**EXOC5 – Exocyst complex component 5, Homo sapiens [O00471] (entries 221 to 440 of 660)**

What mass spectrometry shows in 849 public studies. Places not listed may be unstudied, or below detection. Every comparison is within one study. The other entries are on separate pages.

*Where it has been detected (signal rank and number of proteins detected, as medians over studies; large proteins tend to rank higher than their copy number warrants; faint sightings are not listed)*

- foreskin fibroblasts — #2500 of 7200 (1 study)
- AsPC-1 cells — #2400 of 6700 (1 study)
- left atrium — #2100 of 5300 (1 study)
- Huh7 cells (Homo sapiens with MERS coronavirus) — #2400 of 6900 (1 study)
- aortic endothelial cells — #2300 of 6100 (2 studies, 1500 to 3100)
- SD-1 cells — #2200 of 5700 (1 study)
- dentate gyrus — #2000 of 4900 (1 study)
- MCF-7 cells — #2400 of 6500 (18 studies, middle half 1800 to 3000)
- CHME3 cells — #1800 of 3800 (1 study)
- T-ALL cells — #2500 of 7500 (1 study)
- LX-2 cells — #2500 of 7300 (2 studies, 2200 to 2800)
- U-87 MG cells — #2100 of 5200 (4 studies, 590 to 2800)
- appendix — #1300 of 2000 (1 study)
- BJ-5ta cells — #2400 of 6400 (1 study)
- ReN-derived astrocytes — #1400 of 2300 (1 study)
- BT-549 cells — #2500 of 7000 (3 studies, 2000 to 2700)
- visceral adipose tissue — #1500 of 2500 (1 study)
- lung — #2200 of 5300 (6 studies, 980 to 2800)
- blood outgrowth endothelial cells — #2700 of 8300 (1 study)
- BJ fibroblasts — #1500 of 2500 (1 study)
- iPSC-derived cardiomyocytes — #2300 of 6100 (4 studies, 1200 to 3500)
- neutrophils — #1600 of 2900 (5 studies, 500 to 2200)
- stem cell-derived cardiomyocyte aggregates — #1900 of 4000 (1 study)
- MOLT-4 cells — #2200 of 5600 (2 studies, 1800 to 2600)
- HFF-1 cells — #2200 of 5400 (3 studies, 2100 to 3300)
- Capan-2 cells — #2100 of 4900 (1 study)
- RC-K8 cells — #2600 of 7800 (1 study)
- induced pluripotent stem cells — #2600 of 7700 (14 studies, middle half 2100 to 3100)
- nasal epithelium ALI culture — #2000 of 4300 (1 study)
- OECM-1 cells — #2500 of 6700 (1 study)
- HFF-1 cells (Homo sapiens with Human betaherpesvirus 5) — #2200 of 5100 (1 study)
- H441 cells — #2700 of 7700 (2 studies, 2400 to 3000)
- enteroids — #2400 of 6300 (1 study)
- bronchial epithelial cells — #2100 of 4600 (2 studies, 1900 to 2200)
- HL-60 cells — #2300 of 5500 (4 studies, 1700 to 3200)
- H1792 cells — #1600 of 2900 (1 study)
- KM12L4a cells — #2300 of 5600 (1 study)
- nasal mucosa — #1900 of 4000 (1 study)
- U2OS cells — #2400 of 6400 (15 studies, middle half 2100 to 2800)
- liver endothelial cells — #2800 of 8400 (1 study)
- internal thoracic artery endothelial cells — #1700 of 3000 (1 study)
- T47D cells — #2200 of 5200 (6 studies, 1600 to 2800)
- pluripotent stem cell-derived neurons — #2000 of 4100 (1 study)
- PC-3 cells — #2300 of 5800 (10 studies, middle half 2200 to 2600)
- kidney tubulointerstitium — #2500 of 6800 (1 study)
- bone marrow mesenchymal stromal cells — #2200 of 4800 (2 studies, 2000 to 2300)
- tumor — #2400 of 6200 (1 study)
- trophoblast stem cells — #2200 of 5200 (2 studies, 2000 to 2500)
- microglia — #2600 of 7200 (1 study)
- WM239A cells — #2600 of 7200 (1 study)
- embryoid bodies — #2600 of 7200 (1 study)
- HaCaT cells — #2600 of 7100 (4 studies, 1100 to 3000)
- pancreatic tumor epithelium — #1800 of 3200 (1 study)
- EBC-1 cells — #2600 of 7100 (1 study)
- SKM-1 cells — #2400 of 6000 (1 study)
- MOLM-13 cells — #2400 of 5800 (3 studies, 2000 to 3800)
- U-937 cells — #2500 of 6400 (3 studies, 1600 to 2600)
- lung endothelial cells — #2900 of 8500 (1 study)
- Jurkat cells — #2600 of 7100 (10 studies, middle half 2200 to 3000)
- nasal epithelium ALI culture (Homo sapiens with Severe acute respiratory syndrome coronavirus 2) — #2100 of 4300 (1 study)
- esophagus — #2400 of 5900 (2 studies, 1500 to 3400)
- KGN cells — #2100 of 4600 (2 studies, 1600 to 2700)
- glioma stem cells — #2700 of 7000 (3 studies, 2300 to 3300)
- colon mucosa — #2200 of 4900 (1 study)
- double-positive cells — #2400 of 5800 (1 study)
- articular chondrocytes — #2700 of 7200 (1 study)
- K562 cells — #2600 of 6500 (18 studies, middle half 1800 to 3400)
- neurons — #2400 of 5800 (1 study)
- right atrium — #2300 of 5200 (2 studies, 2000 to 2600)
- SiHa cells (Homo sapiens with Human papillomavirus type 16) — #2000 of 3900 (1 study)
- Caco-2 cells — #2500 of 6000 (4 studies, 1600 to 3000)
- HCC1937 cells — #2000 of 4100 (1 study)
- SIG-M5 cells — #2500 of 5800 (1 study)
- pancreatic stellate cells — #2100 of 4200 (1 study)
- HT-29 cells — #2900 of 8300 (4 studies, 770 to 4000)
- mobilized peripheral blood CD34+ cells — #2900 of 8300 (1 study)
- IMR-90 cells — #2800 of 7500 (1 study)
- bone marrow stromal stem cells — #2000 of 3700 (1 study)
- colon organoids — #2400 of 5400 (2 studies, 1600 to 3200)
- OVCAR-8 cells — #2600 of 6300 (2 studies, 1700 to 3400)
- embryonic stem cells — #2800 of 7200 (5 studies, 1700 to 3400)
- metastatic pancreatic ductal adenocarcinoma tumor — #2700 of 7000 (1 study)
- leukemic stem/progenitor cells — #2900 of 7800 (1 study)
- cultured cancer cells — #3000 of 8300 (1 study)
- kidney endothelial cells — #3000 of 8500 (1 study)
- intestinal epithelial cell monolayers — #2400 of 5500 (1 study)
- HUVEC — #2600 of 6500 (5 studies, 1300 to 2800)
- NCI-H2030 cells — #2500 of 5600 (2 studies, 1800 to 3100)
- DLD-1 cells — #2900 of 7800 (4 studies, 2400 to 3700)
- SU.86.86 cells — #2900 of 7900 (1 study)
- myoblasts — #1900 of 3400 (1 study)
- NB4 cells — #2300 of 4900 (2 studies, 2100 to 2500)
- premotor cortex — #2000 of 3700 (1 study)
- skin fibroblasts — #2200 of 4500 (6 studies, 1400 to 5300)
- entorhinal cortex — #2300 of 4800 (1 study)
- HPAF-II cells — #2300 of 4900 (1 study)
- blood neutrophils — #2100 of 4000 (6 studies, 690 to 2900)
- NCI-H1975 cells — #2900 of 7900 (1 study)
- HEK293T cells — #2600 of 6200 (29 studies, middle half 2200 to 3300)
- ovarian carcinoma — #2200 of 4400 (1 study)
- MAST109 cells — #3100 of 8700 (1 study)
- GAMG cells — #2800 of 7000 (2 studies, 2600 to 2900)
- OV81.2 cells — #2800 of 7200 (1 study)
- brain endothelial cells — #3100 of 8500 (1 study)
- OCI-AML3 cells — #2600 of 6000 (1 study)
- HFFF-TERT fibroblasts (Homo sapiens with human cytomegalovirus) — #2500 of 5800 (1 study)
- lymphoma cell lines — #3200 of 9100 (1 study)
- frontal cortex — #2100 of 3900 (4 studies, 1600 to 2800)
- JJN-3 cells — #3100 of 8400 (1 study)
- umbilical vein endothelial cells — #2600 of 5900 (3 studies, 1000 to 2700)
- OKF6/TERT1 cells — #2200 of 4100 (1 study)
- cultured adipocytes — #2600 of 6000 (1 study)
- hESC-derived organoids — #2900 of 7200 (1 study)
- DAOY cells — #2600 of 5900 (2 studies, 2300 to 2900)
- D283 Med cells — #3300 of 9600 (1 study)
- brain — #2300 of 4500 (4 studies, 1700 to 2300)
- DKFZ-BT66 cells — #2600 of 5700 (1 study)
- brainstem — #2100 of 4000 (1 study)
- iPSC-derived midbrain dopaminergic neurons — #2800 of 6800 (2 studies, 2600 to 3000)
- ACH-3P cells — #1700 of 2600 (1 study)
- HMC3 cells — #3100 of 8100 (2 studies, 1000 to 5100)
- SK-N-BE(2) cells — #2800 of 6600 (2 studies, 2700 to 2800)
- Flp-In T-REx 293 cells — #3100 of 8300 (1 study)
- pheochromocytoma cells — #2100 of 3600 (1 study)
- carotid atherosclerotic plaque — #2300 of 4400 (1 study)
- UM-UC-3 cells — #2200 of 4100 (2 studies, 1800 to 2600)
- prostate cancer cells — #3100 of 8400 (2 studies, 2000 to 4300)
- N/TERT keratinocytes — #2400 of 4700 (1 study)
- SK-MEL-147 cells — #3100 of 8000 (1 study)
- olfactory bulb — #2000 of 3300 (1 study)
- monocytes (Homo sapiens with Zika virus) — #1800 of 2800 (1 study)
- glioblastoma tumor — #1900 of 3100 (1 study)
- MKL-1 cells (Homo sapiens with Merkel cell polyomavirus) — #2200 of 3900 (1 study)
- myoblasts (Homo sapiens with Zika virus) — #2000 of 3300 (1 study)
- Mast97 cells — #3200 of 8700 (1 study)
- colon goblet cells — #2800 of 6800 (1 study)
- BLM cells — #3000 of 7700 (1 study)
- SKOV3-IP1 cells — #2800 of 6300 (1 study)
- MIA PaCa-2 cells — #2700 of 6100 (8 studies, middle half 2000 to 3400)
- monocytes — #1800 of 2800 (1 study)
- SW1463 cells — #3200 of 8600 (1 study)
- H9 embryonic stem cells — #2300 of 4600 (1 study)
- Hs 578T cells — #2600 of 5600 (2 studies, 2200 to 3000)
- 143B cells — #2300 of 4500 (1 study)
- SH-SY5Y cells — #3000 of 7500 (11 studies, middle half 1900 to 3400)
- U1 cells (Homo sapiens with Human immunodeficiency virus 1) — #2800 of 6400 (1 study)
- epidermal keratinocytes — #2000 of 3400 (2 studies)
- HEK293 cells — #2900 of 7100 (32 studies, middle half 2300 to 3200)
- urothelial tumoroids — #2200 of 3800 (1 study)
- skin — #2300 of 4200 (6 studies, 1500 to 2600)
- coronary artery endothelial cells — #2400 of 4800 (2 studies, 1700 to 3100)
- pancreatic cancer cells — #2900 of 7000 (2 studies, 2700 to 3100)
- iPSC-derived endothelial cells — #2900 of 6700 (1 study)
- exocrine pancreas — #2700 of 5800 (2 studies, 2300 to 3000)
- HCT116 cells — #2900 of 6700 (18 studies, middle half 2200 to 3400)
- PNT1A cells — #2600 of 5300 (1 study)
- gastric cancer cell lines — #3000 of 7500 (1 study)
- astrocytes — #2600 of 5600 (1 study)
- intestinal organoid monolayers (Homo sapiens with microbial community) — #2800 of 6300 (1 study)
- kidney cortex — #2800 of 6200 (1 study)
- A549 cells (Homo sapiens with Human adenovirus C serotype 5) — #2600 of 5600 (1 study)
- MNT-1 cells — #2700 of 5800 (2 studies, 2500 to 2900)
- A549-ACE2 cells — #2700 of 5700 (3 studies, 2100 to 3000)
- SW480 cells — #3000 of 7400 (6 studies, 2200 to 4300)
- KCNR cells — #3300 of 8700 (1 study)
- differentiated neurons — #2000 of 3200 (1 study)
- AML blasts — #2700 of 5800 (2 studies, 2000 to 3400)
- skull — #2500 of 5100 (1 study)
- SEM cells — #3200 of 8100 (1 study)
- iPS cells — #3000 of 7100 (2 studies, 2000 to 4000)
- low-density neutrophils — #2000 of 3200 (1 study)
- RPE1 cells — #2500 of 5100 (2 studies, 2400 to 2700)
- A549-ACE2 cells (Homo sapiens with Severe acute respiratory syndrome coronavirus 2) — #2700 of 5700 (3 studies, 2000 to 2900)
- A549 cells (Homo sapiens with Influenza B virus) — #2600 of 5300 (1 study)
- HPNE cells — #2500 of 4900 (1 study)
- liver metastasis — #3000 of 7000 (1 study)
- NCI-H660 cells — #3500 of 9500 (1 study)
- keratinocytes — #2300 of 4000 (5 studies, 2200 to 3000)
- colon — #2700 of 5600 (2 studies, 2500 to 2900)
- MDA-MB-231 cells — #2600 of 5100 (25 studies, middle half 1900 to 2900)
- T cells — #2600 of 5300 (2 studies, 2500 to 2800)
- VCaP cells — #2900 of 6300 (2 studies, 2600 to 3200)
- skeletal muscle myotubes — #2100 of 3400 (2 studies, 1800 to 2400)
- KM12 cells — #2700 of 5500 (2 studies, 2600 to 2800)
- substantia nigra — #2600 of 5000 (2 studies, 2400 to 2800)
- SK-N-BE(2) cells (Homo sapiens with Human alphaherpesvirus 3) — #2700 of 5600 (1 study)
- temporal lobe — #2200 of 3800 (1 study)
- adipocytes — #2000 of 3000 (1 study)
- bladder cancer cell lines — #2600 of 4900 (1 study)
- granulosa cells — #2700 of 5200 (2 studies, 1900 to 3400)
- Calu-3 cells — #3200 of 7400 (2 studies, 3000 to 3400)
- neuroepithelial stem cells — #2100 of 3200 (1 study)
- BT-474 cells — #2800 of 5800 (4 studies, 1600 to 3300)
- cerebellum — #2300 of 3800 (3 studies, 2000 to 2600)
- hCMEC/D3 cells — #2800 of 5500 (2 studies, 960 to 4600)
- monocyte-derived macrophages — #2800 of 5700 (5 studies, 2000 to 3000)
- astrocytes (Homo sapiens with Severe acute respiratory syndrome coronavirus 2) — #2800 of 5600 (1 study)
- parietal cortex — #2300 of 3700 (1 study)
- dental pulp stem cells — #2500 of 4400 (1 study)
- Huh7 cells (Homo sapiens with SARS coronavirus) — #3000 of 6500 (1 study)
- 22Rv1 cells — #2900 of 6000 (5 studies, 2400 to 3300)
- astrocytes (Homo sapiens with Human immunodeficiency virus 1 with Severe acute respiratory syndrome coronavirus 2) — #2800 of 5600 (1 study)
- Merkel cell carcinoma xenograft tumor (Homo sapiens with Mus musculus) — #3900 of 11000 (1 study)
- lung adenocarcinoma cells — #3200 of 7100 (2 studies, 3000 to 3300)
- bone marrow mesenchymal progenitor cells — #2200 of 3500 (1 study)
- breast tumor — #2900 of 5800 (2 studies, 2500 to 3200)
- paraganglioma — #2200 of 3500 (1 study)
- MV4-11 cells — #3200 of 7000 (4 studies, 2200 to 3500)
- MelJuSo cells — #3100 of 6700 (1 study)
- SCC13 cells — #2500 of 4400 (1 study)
- KARPAS-45 cells — #2200 of 3400 (1 study)
- urinary bladder — #2600 of 4600 (1 study)
- Huh7 cells — #3300 of 7600 (7 studies, 2200 to 4500)
- 293T cells — #3300 of 7600 (1 study)
- mature monocyte-derived dendritic cells (Homo sapiens with human herpesvirus 2) — #2400 of 3800 (1 study)
- pluripotent stem cells — #2900 of 5600 (1 study)
- ovarian tumor — #3300 of 7300 (3 studies, 2300 to 3400)
- WaGa cells (Homo sapiens with Merkel cell polyomavirus) — #2500 of 4200 (1 study)
- 293T cells (Homo sapiens with Severe acute respiratory syndrome coronavirus 2) — #3400 of 7600 (1 study)
- adrenal gland — #3200 of 6900 (2 studies, 3200 to 3300)